Title: GUCY1B1 – Guanylate cyclase soluble subunit beta-1 in Homo sapiens

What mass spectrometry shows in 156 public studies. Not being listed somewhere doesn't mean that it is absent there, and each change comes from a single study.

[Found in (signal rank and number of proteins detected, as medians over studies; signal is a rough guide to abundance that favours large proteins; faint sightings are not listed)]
* white matter; rank 1000 of 6900 (1 study)
* blood platelets; rank 640 of 1900 (3 studies, 460 to 940)
* platelets; rank 850 of 3300 (6 studies, 750 to 2100)
* Purkinje cells; rank 920 of 3400 (1 study)
* temporal cortex; rank 1200 of 4800 (2 studies, 1100 to 1300)
* entorhinal cortex; rank 1300 of 4800 (1 study)
* nasal mucosa; rank 1200 of 4000 (1 study)
* CA1 region of hippocampus; rank 1500 of 5300 (1 study)
* perirhinal cortex; rank 1500 of 4900 (1 study)
* premotor cortex; rank 1300 of 3700 (1 study)
* cerebral cortex; rank 1600 of 5500 (5 studies, 1000 to 1900)
* occipital artery; rank 1500 of 4200 (1 study)
* parietal cortex; rank 1400 of 3700 (1 study)
* lentoid bodies; rank 2200 of 8700 (1 study)
* hippocampus; rank 1700 of 4800 (3 studies, 1500 to 2400)
* dentate gyrus; rank 1700 of 4900 (1 study)
* sensorimotor cortex; rank 1400 of 3200 (1 study)
* temporal lobe; rank 1600 of 3800 (1 study)
* middle temporal gyrus; rank 1500 of 3200 (1 study)
* temporal artery; rank 1700 of 4200 (1 study)
* brain; rank 1900 of 4900 (4 studies, 1800 to 2500)
* olfactory bulb; rank 1400 of 2700 (1 study)
* pheochromocytoma cells; rank 1700 of 3600 (1 study)
* appendix; rank 1300 of 2000 (1 study)
* frontal cortex; rank 1800 of 3900 (4 studies, 1800 to 2100)
* cerebellum; rank 1800 of 3800 (3 studies, 1700 to 2500)
* brainstem; rank 1900 of 4000 (1 study)
* substantia nigra; rank 2200 of 5000 (2 studies, 1900 to 2500)
* peripheral blood mononuclear cells; rank 2400 of 6300 (3 studies, 1000 to 3900)
* occipital cortex; rank 1900 of 3800 (1 study)
* stem cell-derived cardiomyocyte aggregates; rank 2000 of 4000 (1 study)
* pancreatic tumor; rank 2900 of 8200 (2 studies, 2800 to 3000)
* placental villi (Homo sapiens with Zika virus); rank 1800 of 3200 (1 study)
* pleura; rank 2400 of 5500 (1 study)
* left ventricle; rank 2600 of 6200 (3 studies, 2500 to 3100)
* heart left ventricle; rank 2800 of 6800 (2 studies, 2700 to 2800)
* pancreatic neuroendocrine neoplasm; rank 2800 of 7000 (1 study)
* lung; rank 2600 of 5800 (5 studies, 1300 to 4800)
* breast; rank 3000 of 7300 (1 study)
* medulla oblongata; rank 1900 of 2900 (1 study)
* placental villi; rank 2000 of 3200 (1 study)
* dorsolateral prefrontal cortex; rank 1900 of 2800 (1 study)
* mobilized peripheral blood CD34+ cells; rank 3300 of 8300 (1 study)
* cortical organoids; rank 2700 of 5500 (2 studies, 2000 to 3400)
* skin; rank 2000 of 3000 (1 study)
* motor cortex; rank 2100 of 3000 (1 study)
* aortic valve; rank 2400 of 3800 (1 study)
* blood; rank 2300 of 3400 (1 study)
* paraganglioma; rank 2300 of 3500 (1 study)
* sperm; rank 2800 of 5000 (1 study)
* iPSC-derived cardioids; rank 2600 of 4600 (1 study)
* carotid atherosclerotic plaque; rank 2600 of 4400 (1 study)
* colon; rank 2800 of 4800 (3 studies, 1100 to 3800)
* exocrine pancreas; rank 3000 of 5800 (2 studies, 1500 to 4500)
* VCaP cells; rank 3400 of 7100 (1 study)
* iPSC-derived cortical neurons; rank 2700 of 4600 (1 study)
* ileum; rank 2400 of 3500 (1 study)
* CD34+ hematopoietic stem/progenitor cells; rank 3400 of 7000 (1 study)
* kidney; rank 3300 of 6400 (1 study)
* thoracic aorta; rank 3400 of 6800 (1 study)
* A-498 cells; rank 3700 of 7400 (1 study)
* pancreatic stroma; rank 3200 of 5300 (1 study)
* cardiac organoids; rank 3500 of 6600 (1 study)
* lung tumor; rank 3400 of 5900 (2 studies, 2700 to 4100)
* colorectal tumor; rank 4000 of 8000 (2 studies, 1800 to 6100)
* T-REx-293 cells; rank 4300 of 8900 (1 study)
* metastatic pancreatic ductal adenocarcinoma tumor; rank 3800 of 7000 (1 study)
* prostate cancer organoids; rank 3900 of 7100 (1 study)
* myocardium; rank 3600 of 6000 (1 study)
* exocrine pancreas parenchyma; rank 3600 of 5900 (1 study)
* iPSC-derived neurons; rank 4400 of 8200 (2 studies, 3200 to 5600)
* pancreatic islets; rank 4100 of 6900 (1 study)
* liver; rank 3800 of 6000 (7 studies, 3100 to 4100)
* Flp-In T-REx 293 cells; rank 4500 of 8300 (1 study)
* kidney tubulointerstitium; rank 4100 of 6800 (1 study)
* interventricular septum; rank 3700 of 5400 (1 study)
* synovial membrane; rank 4300 of 7000 (1 study)
* SK-N-BE(2) cells; rank 4300 of 6800 (2 studies, 4100 to 4400)
* MAST109 cells; rank 4900 of 8700 (1 study)
* iPSC-derived neuronal cells; rank 4600 of 7600 (1 study)
* SH-SY5Y cells; rank 5000 of 9000 (4 studies, 4300 to 6100)
* tumor; rank 4200 of 6200 (1 study)
* OPM-2 cells; rank 4900 of 8100 (1 study)
* iPSC-derived dopaminergic neurons; rank 5100 of 8800 (1 study)
* cerebral organoids; rank 4600 of 7200 (4 studies, 3700 to 5300)
* liver metastasis; rank 4600 of 7000 (1 study)
* HEK293 cells; rank 5200 of 8700 (3 studies, 4700 to 7300)
* Calu-3 cells (Homo sapiens with Severe acute respiratory syndrome coronavirus 2); rank 4900 of 7400 (1 study)
* NB1 cells; rank 5200 of 8300 (2 studies, 3500 to 7000)
* iPSC-derived neural cells; rank 5300 of 8300 (1 study)
* head and neck squamous cell carcinoma tumor; rank 5700 of 9200 (1 study)
* medulloblastoma; rank 5400 of 8200 (1 study)
* medulloblastoma tumor; rank 5400 of 8300 (1 study)
* Mast97 cells; rank 5600 of 8700 (1 study)
* KCNR cells; rank 5600 of 8700 (1 study)
* HEK293T cells; rank 5400 of 7800 (1 study)
* LP-1 cells; rank 5600 of 8100 (1 study)
* ovarian tumor; rank 6100 of 8900 (1 study)

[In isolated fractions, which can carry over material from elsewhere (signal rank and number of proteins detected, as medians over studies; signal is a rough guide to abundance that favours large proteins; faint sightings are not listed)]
* cerebral cortex, synaptoneurosomes; rank 1000 of 5400 (1 study)
* angular gyrus, Sarkosyl-soluble fraction; rank 1000 of 4000 (1 study)
* angular gyrus, sarkosyl-insoluble fraction; rank 1900 of 7500 (1 study)

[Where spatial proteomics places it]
* endoplasmic reticulum (UniProt gives cytoplasm); HEK293 cells, iNeurons
* cytoplasm; liver

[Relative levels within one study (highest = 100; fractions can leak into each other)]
* HCC1187 cells 100, HCC70 cells 40, BT-549 cells 19, HCC1937 cells 16, down to MCF7 cells 11
* MDA-MB-157 cells 100, HCC1419 cells 94, HCC1143 cells 43, SUM149PT cells 29, down to T47D cells 20
* MDA-MB-453 cells 100, HCC1599 cells 100, MDA-MB-468 cells 54, BT-549 cells 43, down to HCC1937 cells 41
* RPMI-8402 cells 100, Kasumi-10 cells 89, KOPN-8 cells 47, DND-41 cells 47, down to KARPAS-45 cells 7
* stromal vascular fraction 100, white adipose tissue 61
* fractions of HEK293T cells: REEP5-positive ER membrane vesicles 100, microsomes 14, whole 7

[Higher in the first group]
* human pluripotent stem cell-derived cardiac organoids (DM-matured) with corrected DSP gene | INCB054329 vs vehicle in DSP-corrected organoids | 1.9-fold (n=4)
* brain microvessels isolated from post-mortem human cortex | development group (neonates and infants) vs children and adults | 1.6-fold (n=10)
* human cerebral organoids derived from stem cells | day 70 vs day 0 of differentiation | 2.1-fold (n=4)
* human cerebral organoids derived from stem cells | day 120 vs day 0 of differentiation | 1.7-fold (n=4)
* 10-week cortical organoids differentiated from human induced pluripotent stem cells vs human induced pluripotent stem cells (UCLiOO017-A-1 line) | cortical organoids (IDMA medium) vs undifferentiated iPSCs | quantified only in IDMA organoid (n=3)
* 10-week cortical organoids differentiated from human induced pluripotent stem cells vs human induced pluripotent stem cells (UCLiOO017-A-1 line) | cortical organoids (BrainPhys medium) vs undifferentiated iPSCs | quantified only in BrainPhys organoid (n=3)
* human neural stem cells differentiated in culture for 14 days vs human neural stem cells in culture | 14 days of differentiation (PBS) vs undifferentiated | 2.4-fold (n=3)
* patient-derived GNS166 glioma stem cells cultured as adherent neural stem cell cultures | 5 µM FRB56 vs untreated | 1.6-fold (n=4)
* human HEK293T cells | chronic heat stress 39 °C for 1 day vs 37 °C, wild type | 1.6-fold (n=3)
* human HEK293T cells | chronic heat stress 39 °C for 4 days vs 37 °C, wild type | 1.6-fold (n=3)
* human hiPSC-derived Ngn2-induced neurons vs human hiPSCs | Ngn2-induced neurons (18 days) vs hiPSCs | 2.8-fold (n=2)
* H9 human embryonic stem cells differentiating into induced neurons by NGN2 induction | day 4 vs day 0 of neuronal differentiation | 2-fold (n=2)
* H9 human embryonic stem cells differentiating into induced neurons by NGN2 induction | day 6 vs day 0 of neuronal differentiation | 2.7-fold (n=2)
* H9 human embryonic stem cells differentiating into induced neurons by NGN2 induction | day 8 vs day 0 of neuronal differentiation | 2.2-fold (n=2)
* H9 human embryonic stem cells differentiating into induced neurons by NGN2 induction | day 10 vs day 0 of neuronal differentiation | 2.9-fold (n=2)
* H9 human embryonic stem cells differentiating into induced neurons by NGN2 induction | day 12 vs day 0 of neuronal differentiation | 3.8-fold (n=2)
* human iPSC-derived cardiomyocytes | day 60 vs day 5 of maturation, wild type | 55-fold (n=3)
* human iPSC-derived cardiomyocytes | day 60 vs day 5 of maturation, cTnC D65A mutant | 160-fold (n=3)
* human induced pluripotent stem cells differentiated into keratinocytes in culture | day 17 of differentiation vs day 0 | quantified only in Day 17 (n=5)
* human KOLF2.1J iPSCs differentiated into neurons in culture | day 10 of neuronal differentiation vs undifferentiated iPSCs | 2-fold (n=5)
* human KOLF2.1J iPSCs differentiated into neurons in culture | day 14 of neuronal differentiation vs undifferentiated iPSCs | 2.8-fold (n=5)
* human KOLF2.1J iPSCs differentiated into neurons in culture | day 21 of neuronal differentiation vs undifferentiated iPSCs | 3.7-fold (n=5)
* human KOLF2.1J iPSCs differentiated into neurons in culture | day 28 of neuronal differentiation vs undifferentiated iPSCs | 4-fold (n=5)
* kidney organoids differentiated from human induced pluripotent stem cells | day 34 vs day 22 of differentiation | 3.1-fold (n=3)
* human ReNcell neural stem cells differentiated into neurons | day 3 vs day 0 of neuronal induction, 2D culture | 2.6-fold (n=2)
* human ReNcell neural stem cells differentiated into neurons | day 8 vs day 0 of neuronal induction, 2D culture | 4.3-fold (n=2)
* human ReNcell neural stem cells differentiated into neurons | day 18 vs day 0 of neuronal induction, 2D culture | 2.9-fold (n=2)
* human ReNcell neural stem cells differentiated into neurons | day 3 vs day 0 of neuronal induction, 3D culture | 2.9-fold (n=2); this study has 2 more such comparisons
* human SH-SY5Y neuroblastoma cells | FT671 vs DMSO, undifferentiated | 2.1-fold (n=3)

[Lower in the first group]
* adrenal gland tissue from children | adrenocortical tumour vs normal adrenal tissue | 2.3-fold (n=32)
* microdissected parenchymal regions of pancreas from pancreatic ductal adenocarcinoma patients | neoplastic parenchyma vs histologically healthy acinar parenchyma | 3.2-fold (n=9)
* laser-microdissected epithelial cells from human fallopian tube lesions and high-grade serous carcinoma | p53 signature vs FOXJ1-negative epithelium | 1.8-fold (n=5)
* human HEK293 wild-type cells | hypoxia (1% O2, 1 week) vs normoxia (21% O2) | 2.2-fold (n=3)
* human induced pluripotent stem cells 201B7 vs human dermal fibroblasts HDF1388 in culture | iPSC 201B7 vs parental dermal fibroblasts | quantified only in Fibroblasts (n=3)
* human induced pluripotent stem cells differentiated into keratinocytes in culture | passage 0 vs day 17 of differentiation | 1.8-fold (n=5)
* lung tissue of non-small cell lung cancer patients | lung tumor vs normal tumor-adjacent tissue | 2-fold (n=25)
* retinoic acid-differentiated human SH-SY5Y neuroblastoma cells | BCH-HSP-C01 vs DMSO vehicle, in AP4B1 wild type cells | quantified only in WT DMSO (n=6)
* human SH-SY5Y neuroblastoma cells | retinoic acid then retinoic acid plus TPA in 3% FBS for 6 days vs undifferentiated | 3.6-fold (n=3)

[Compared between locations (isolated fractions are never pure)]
* human neural stem cells | nucleus vs whole cell input | 1.7-fold lower (n=4)
* human neural stem cells | nucleus vs cytosol | 1.9-fold lower (n=4)